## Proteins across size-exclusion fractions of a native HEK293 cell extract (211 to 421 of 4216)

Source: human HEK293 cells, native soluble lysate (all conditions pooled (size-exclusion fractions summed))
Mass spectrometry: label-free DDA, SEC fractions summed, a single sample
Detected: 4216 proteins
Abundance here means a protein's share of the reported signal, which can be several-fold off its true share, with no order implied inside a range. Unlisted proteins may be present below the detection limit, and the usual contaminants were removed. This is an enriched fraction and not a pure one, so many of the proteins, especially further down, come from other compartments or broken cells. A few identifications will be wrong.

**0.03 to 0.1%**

| gene | description | known location |
| --- | --- | --- |
| AARS1 | Alanine--tRNA ligase, cytoplasmic | cytoplasm and nucleus |
| ACAA2 | 3-ketoacyl-CoA thiolase, mitochondrial | mitochondrion |
| ACAT2 | Acetyl-CoA acetyltransferase, cytosolic | cytoplasm and cytosol |
| ACOT7 | Cytosolic acyl coenzyme A thioester hydrolase | cytoplasm and cytosol |
| ACTA1/ACTC1/ACTG2/… | Actin, alpha skeletal muscle | cytoplasm and cytoskeleton |
| ACTN1 | Alpha-actinin-1 | cytoplasm and cytoskeleton |
| ACTR1A | Alpha-centractin | cytoplasm and cytoskeleton |
| ADSS2 | Adenylosuccinate synthetase isozyme 2 | cytoplasm and mitochondrion |
| AIFM1 | Apoptosis-inducing factor 1, mitochondrial | mitochondrion and cytoplasm |
| AIMP1 | Aminoacyl tRNA synthase complex-interacting multifunctional protein 1 | nucleus and cytoplasm |
| AK2 | Adenylate kinase 2, mitochondrial | mitochondrion |
| AKAP12 | A-kinase anchor protein 12 | cytoplasm and cell cortex |
| AKR1B1 | Aldo-keto reductase family 1 member B1 | cytoplasm |
| ALDH2 | Aldehyde dehydrogenase, mitochondrial | mitochondrion |
| ALDH7A1 | Alpha-aminoadipic semialdehyde dehydrogenase | cytoplasm and cytosol |
| ANP32A | Acidic leucine-rich nuclear phosphoprotein 32 family member A | nucleus and cytoplasm |
| ANP32B | Acidic leucine-rich nuclear phosphoprotein 32 family member B | nucleus and cytoplasm |
| APPL2 | DCC-interacting protein 13-beta | early endosome membrane and nucleus |
| ARF1/ARF3 | ADP-ribosylation factor 1 | Golgi and synapse |
| ASNS | Asparagine synthetase [glutamine-hydrolyzing] |  |
| ATAD3A | ATPase family AAA domain-containing protein 3A | mitochondrion |
| ATP1B3 | Sodium/potassium-transporting ATPase subunit beta-3 | apical cell membrane and basolateral cell membrane |
| ATP5F1C | ATP synthase F(1) complex subunit gamma, mitochondrial | mitochondrion |
| ATP5PB | ATP synthase peripheral stalk subunit b, mitochondrial | mitochondrion |
| ATP5PD | ATP synthase peripheral stalk subunit d, mitochondrial | mitochondrion |
| BSG | Basigin | melanosome and cell membrane |
| BTF3 | Transcription factor BTF3 | cytoplasm and nucleus |
| CAND1 | Cullin-associated NEDD8-dissociated protein 1 | cytoplasm and nucleus |
| CAP1 | Adenylyl cyclase-associated protein 1 | cell membrane |
| CBR1 | Carbonyl reductase [NADPH] 1 | cytoplasm |
| CCAR2 | Cell cycle and apoptosis regulator protein 2 | nucleus and cytoplasm |
| CDK1 | Cyclin-dependent kinase 1 | nucleus and cytoplasm |
| CLIC1 | Chloride intracellular channel protein 1 | nucleus and cytoplasm |
| COPA | Coatomer subunit alpha | cytoplasm and Golgi |
| COPB1 | Coatomer subunit beta | cytoplasm and Golgi |
| COX4I1 | Cytochrome c oxidase subunit 4 isoform 1, mitochondrial | mitochondrion |
| COX5A | Cytochrome c oxidase subunit 5A, mitochondrial | mitochondrion |
| COX5B | Cytochrome c oxidase subunit 5B, mitochondrial | mitochondrion |
| CPNE3 | Copine-3 | nucleus and cytoplasm |
| CTPS1 | CTP synthase 1 | cytoplasm and cytosol |
| CYB5R3 | NADH-cytochrome b5 reductase 3 | endoplasmic reticulum and mitochondrion |
| DCTN1 | Dynactin subunit 1 | cytoplasm and cytoskeleton |
| DCTN2 | Dynactin subunit 2 | cytoplasm and cytoskeleton |
| DDB1 | DNA damage-binding protein 1 | cytoplasm and nucleus |
| DDOST | Dolichyl-diphosphooligosaccharide--protein glycosyltransferase 48 kDa subunit | endoplasmic reticulum |
| DDT/DDTL | D-dopachrome decarboxylase | cytoplasm |
| DDX21 | Nucleolar RNA helicase 2 | nucleus and nucleolus |
| DDX54 | ATP-dependent RNA helicase DDX54 | nucleus and nucleolus |
| DUT | Deoxyuridine 5'-triphosphate nucleotidohydrolase, mitochondrial | nucleus and mitochondrion |
| EEA1 | Early endosome antigen 1 | cytoplasm and early endosome membrane |
| EEF1B2 | Elongation factor 1-beta |  |
| EIF3C/EIF3CL | Eukaryotic translation initiation factor 3 subunit C | cytoplasm |
| EIF3E | Eukaryotic translation initiation factor 3 subunit E | cytoplasm and nucleus |
| EIF3F | Eukaryotic translation initiation factor 3 subunit F | cytoplasm |
| EIF3G | Eukaryotic translation initiation factor 3 subunit G | cytoplasm and nucleus |
| EIF3I | Eukaryotic translation initiation factor 3 subunit I | cytoplasm |
| EIF3L | Eukaryotic translation initiation factor 3 subunit L | cytoplasm |
| ENO2 | Gamma-enolase | cytoplasm and cell membrane |
| EPB41L2 | Band 4.1-like protein 2 | cytoplasm and cytoskeleton |
| ERO1A | ERO1-like protein alpha | endoplasmic reticulum and Golgi |
| ERP29 | Endoplasmic reticulum resident protein 29 | endoplasmic reticulum and melanosome |
| ESD | S-formylglutathione hydrolase | cytoplasm and cytoplasmic vesicle |
| ESYT1 | Extended synaptotagmin-1 | endoplasmic reticulum and cell membrane |
| ETFA | Electron transfer flavoprotein subunit alpha, mitochondrial | mitochondrion |
| ETFB | Electron transfer flavoprotein subunit beta | mitochondrion |
| EZR | Ezrin | apical cell membrane and cell projection |
| FKBP3 | Peptidyl-prolyl cis-trans isomerase FKBP3 | nucleus |
| GATD3 | Glutamine amidotransferase-like class 1 domain-containing protein 3, mitochondrial | mitochondrion |
| GDI1 | Rab GDP dissociation inhibitor alpha | cytoplasm and Golgi |
| GLRX3 | Glutaredoxin-3 | cytoplasm and cytosol |
| GLUD1 | Glutamate dehydrogenase 1, mitochondrial | mitochondrion and endoplasmic reticulum |
| GMPS | GMP synthase [glutamine-hydrolyzing] | cytoplasm and cytosol |
| GOLGB1 | Golgin subfamily B member 1 | Golgi |
| GOT1 | Aspartate aminotransferase, cytoplasmic | cytoplasm |
| GSTO1 | Glutathione S-transferase omega-1 | cytoplasm and cytosol |
| GSTP1 | Glutathione S-transferase P | cytoplasm and mitochondrion |
| HACD3 | Very-long-chain (3R)-3-hydroxyacyl-CoA dehydratase 3 | endoplasmic reticulum |
| HARS1 | Histidine--tRNA ligase, cytoplasmic | cytoplasm |
| HDGF | Hepatoma-derived growth factor | nucleus and cytoplasm |
| HDLBP | Vigilin | cytoplasm and nucleus |
| HK1 | Hexokinase-1 | mitochondrion and cytoplasm |
| HMGB2 | High mobility group protein B2 | nucleus and chromosome |
| HNRNPF | Heterogeneous nuclear ribonucleoprotein F | nucleus and nucleoplasm |
| HNRNPH1 | Heterogeneous nuclear ribonucleoprotein H | nucleus and nucleoplasm |
| HNRNPM | Heterogeneous nuclear ribonucleoprotein M | nucleus and nucleolus |
| HNRNPU | Heterogeneous nuclear ribonucleoprotein U | nucleus and chromosome |
| HSPH1 | Heat shock protein 105 kDa | cytoplasm |
| HUWE1 | E3 ubiquitin-protein ligase HUWE1 | cytoplasm and nucleus |
| HYOU1 | Hypoxia up-regulated protein 1 | endoplasmic reticulum |
| IARS2 | Isoleucine--tRNA ligase, mitochondrial | mitochondrion |
| IMPDH2 | Inosine-5'-monophosphate dehydrogenase 2 | cytoplasm and nucleus |
| IQGAP1 | Ras GTPase-activating-like protein IQGAP1 | cell membrane and nucleus |
| IRS4 | Insulin receptor substrate 4 | cell membrane |
| KIF5B | Kinesin-1 heavy chain | cytoplasm and cytoskeleton |
| KRT19 | Keratin, type I cytoskeletal 19 |  |
| KTN1 | Kinectin | endoplasmic reticulum |
| MACF1 | Microtubule-actin cross-linking factor 1, isoforms 1/2/3/4/5 | cytoplasm and cytoskeleton |
| MAP1B | Microtubule-associated protein 1B | cytoplasm and cytoskeleton |
| MAP4 | Microtubule-associated protein 4 | cytoplasm and cytoskeleton |
| MARCKS | Myristoylated alanine-rich C-kinase substrate | cell membrane and cytoplasm |
| MARS1 | Methionine--tRNA ligase, cytoplasmic | cytoplasm and cytosol |
| MAT2A | S-adenosylmethionine synthase isoform type-2 |  |
| MCM2 | DNA replication licensing factor MCM2 | nucleus and chromosome |
| MCM3 | DNA replication licensing factor MCM3 | nucleus and chromosome |
| MCM5 | DNA replication licensing factor MCM5 | nucleus and chromosome |
| MRPL12 | Large ribosomal subunit protein bL12m | mitochondrion |
| MYL12A/MYL12B/MYL9 | Myosin regulatory light chain 12A |  |
| NACA | Nascent polypeptide-associated complex subunit alpha | cytoplasm and nucleus |
| NAP1L1 | Nucleosome assembly protein 1-like 1 | nucleus and melanosome |
| NAXE | NAD(P)H-hydrate epimerase | mitochondrion and secreted |
| NDRG1 | Protein NDRG1 | cytoplasm and cytosol |
| NUDT5 | ADP-sugar pyrophosphatase | nucleus |
| OLA1 | Obg-like ATPase 1 | cytoplasm and nucleus |
| OTUB1 | Ubiquitin thioesterase OTUB1 | cytoplasm |
| PCBP1 | Poly(rC)-binding protein 1 | nucleus and cytoplasm |
| PDCD5 | Programmed cell death protein 5 |  |
| PDCD6IP | Programmed cell death 6-interacting protein | cytoplasm and cytosol |
| PFAS | Phosphoribosylformylglycinamidine synthase | cytoplasm |
| PFKP | ATP-dependent 6-phosphofructokinase, platelet type | cytoplasm |
| PGRMC1 | Membrane-associated progesterone receptor component 1 | microsome membrane and smooth endoplasmic reticulum membrane |
| PITRM1 | Presequence protease, mitochondrial | mitochondrion |
| PMPCA | Mitochondrial-processing peptidase subunit alpha | mitochondrion |
| PMPCB | Mitochondrial-processing peptidase subunit beta | mitochondrion |
| PNP | Purine nucleoside phosphorylase | cytoplasm |
| PPIB | Peptidyl-prolyl cis-trans isomerase B | virion and endoplasmic reticulum |
| PPP2R1A | Serine/threonine-protein phosphatase 2A 65 kDa regulatory subunit A alpha isoform | cytoplasm and nucleus |
| PRDX4 | Peroxiredoxin-4 | cytoplasm and endoplasmic reticulum |
| PRPS1 | Ribose-phosphate pyrophosphokinase 1 |  |
| PSMA1 | Proteasome subunit alpha type-1 | cytoplasm and nucleus |
| PSMA2 | Proteasome subunit alpha type-2 | cytoplasm and nucleus |
| PSMA3 | Proteasome subunit alpha type-3 | cytoplasm and nucleus |
| PSMA4 | Proteasome subunit alpha type-4 | cytoplasm and nucleus |
| PSMA5 | Proteasome subunit alpha type-5 | cytoplasm and nucleus |
| PSMA6 | Proteasome subunit alpha type-6 | cytoplasm and nucleus |
| PSMB1 | Proteasome subunit beta type-1 | cytoplasm and nucleus |
| PSMB3 | Proteasome subunit beta type-3 | cytoplasm and nucleus |
| PSMB5 | Proteasome subunit beta type-5 | cytoplasm and nucleus |
| PSMC1 | 26S proteasome regulatory subunit 4 | cytoplasm and nucleus |
| PSMC2 | 26S proteasome regulatory subunit 7 | cytoplasm |
| PSMC4 | 26S proteasome regulatory subunit 6B | cytoplasm and nucleus |
| PSMC5 | 26S proteasome regulatory subunit 8 | cytoplasm and nucleus |
| PSMD1 | 26S proteasome non-ATPase regulatory subunit 1 |  |
| PSMD11 | 26S proteasome non-ATPase regulatory subunit 11 | nucleus and cytoplasm |
| PSMD2 | 26S proteasome non-ATPase regulatory subunit 2 |  |
| PSMD3 | 26S proteasome non-ATPase regulatory subunit 3 |  |
| QARS1 | Glutamine--tRNA ligase | cytoplasm and cytosol |
| RAB1A | Ras-related protein Rab-1A | Golgi and endoplasmic reticulum |
| RAB5C | Ras-related protein Rab-5C | cell membrane and early endosome membrane |
| RAB6A | Ras-related protein Rab-6A | Golgi and cytoplasmic vesicle |
| RANGAP1 | Ran GTPase-activating protein 1 | cytoplasm and nucleus |
| RAP1B/RAP1BL | Ras-related protein Rap-1b | cell membrane and cytoplasm |
| RPL10 | Large ribosomal subunit protein uL16 | cytoplasm |
| RPL10A | Large ribosomal subunit protein uL1 | cytoplasm |
| RPL12 | Large ribosomal subunit protein uL11 | cytoplasm |
| RPL13 | Large ribosomal subunit protein eL13 | cytoplasm |
| RPL17 | Large ribosomal subunit protein uL22 | cytoplasm |
| RPL18 | Large ribosomal subunit protein eL18 | cytoplasm and cytosol |
| RPL23A | Large ribosomal subunit protein uL23 | cytoplasm and nucleus |
| RPL27 | Large ribosomal subunit protein eL27 | cytoplasm and cytosol |
| RPL3 | Large ribosomal subunit protein uL3 | nucleus and nucleolus |
| RPL5 | Large ribosomal subunit protein uL18 | cytoplasm and nucleus |
| RPL7 | Large ribosomal subunit protein uL30 | cytoplasm |
| RPL7A | Large ribosomal subunit protein eL8 | cytoplasm |
| RPN2 | Dolichyl-diphosphooligosaccharide--protein glycosyltransferase subunit 2 | endoplasmic reticulum |
| RPS11 | Small ribosomal subunit protein uS17 | cytoplasm and nucleus |
| RPS12 | Small ribosomal subunit protein eS12 | cytoplasm and nucleus |
| RPS13 | Small ribosomal subunit protein uS15 | cytoplasm and nucleus |
| RPS14 | Small ribosomal subunit protein uS11 | cytoplasm and nucleus |
| RPS16 | Small ribosomal subunit protein uS9 | cytoplasm and nucleus |
| RPS18 | Small ribosomal subunit protein uS13 | cytoplasm |
| RPS20 | Small ribosomal subunit protein uS10 | cytoplasm |
| RPS21 | Small ribosomal subunit protein eS21 | cytoplasm and cytosol |
| RPS6 | Small ribosomal subunit protein eS6 | cytoplasm and nucleus |
| RRM1 | Ribonucleoside-diphosphate reductase large subunit | cytoplasm |
| SDHA | Succinate dehydrogenase [ubiquinone] flavoprotein subunit, mitochondrial | mitochondrion |
| SEPTIN2 | Septin-2 | cytoplasm and cytoskeleton |
| SEPTIN7 | Septin-7 | cytoplasm and chromosome |
| SERPINH1 | Serpin H1 | endoplasmic reticulum |
| SET/SETSIP | Protein SET | cytoplasm and cytosol |
| SF3A1 | Splicing factor 3A subunit 1 | nucleus |
| SFXN1 | Sideroflexin-1 | mitochondrion |
| SLC25A6 | ADP/ATP translocase 3 | mitochondrion and membrane |
| SMC1A | Structural maintenance of chromosomes protein 1A | nucleus and chromosome |
| SMC2 | Structural maintenance of chromosomes protein 2 | nucleus and cytoplasm |
| SMC3 | Structural maintenance of chromosomes protein 3 | nucleus and chromosome |
| SMC4 | Structural maintenance of chromosomes protein 4 | nucleus and cytoplasm |
| SND1 | Staphylococcal nuclease domain-containing protein 1 | cytoplasm and nucleus |
| SPAG9 | C-Jun-amino-terminal kinase-interacting protein 4 | cytoplasm and perinuclear region |
| SSBP1 | Single-stranded DNA-binding protein, mitochondrial | mitochondrion |
| STMN1 | Stathmin | cytoplasm and cytoskeleton |
| STRAP | Serine-threonine kinase receptor-associated protein | cytoplasm and nucleus |
| SUB1 | Activated RNA polymerase II transcriptional coactivator p15 | nucleus |
| SYNCRIP | Heterogeneous nuclear ribonucleoprotein Q | cytoplasm and microsome |
| TAGLN2 | Transgelin-2 |  |
| TBCA | Tubulin-specific chaperone A | cytoplasm and cytoskeleton |
| TBCB | Tubulin-folding cofactor B | cytoplasm and cytoskeleton |
| TIMM50 | Mitochondrial import inner membrane translocase subunit TIM50 | mitochondrion and nucleus |
| TPM3 | Tropomyosin alpha-3 chain | cytoplasm and cytoskeleton |
| TPT1 | Translationally-controlled tumor protein | cytoplasm |
| TRIM4 | E3 ubiquitin-protein ligase TRIM4 | cytoplasm |
| TUBB8 | Tubulin beta-8 chain | cytoplasm and cytoskeleton |
| TXNDC5 | Thioredoxin domain-containing protein 5 | endoplasmic reticulum |
| UQCRC1 | Cytochrome b-c1 complex subunit 1, mitochondrial | mitochondrion |
| UQCRC2 | Cytochrome b-c1 complex subunit 2, mitochondrial | mitochondrion |
| UQCRFS1/UQCRFS1P1 | Cytochrome b-c1 complex subunit Rieske, mitochondrial | mitochondrion |
| VDAC3 | Non-selective voltage-gated ion channel VDAC3 | mitochondrion and membrane |
| WDR1 | WD repeat-containing protein 1 | cytoplasm and cytoskeleton |
| XPO1 | Exportin-1 | cytoplasm and nucleus |
| YARS1 | Tyrosine--tRNA ligase, cytoplasmic | cytoplasm and nucleus |
| YBX3 | Y-box-binding protein 3 | cytoplasm and nucleus |
| YWHAQ | 14-3-3 protein theta | cytoplasm |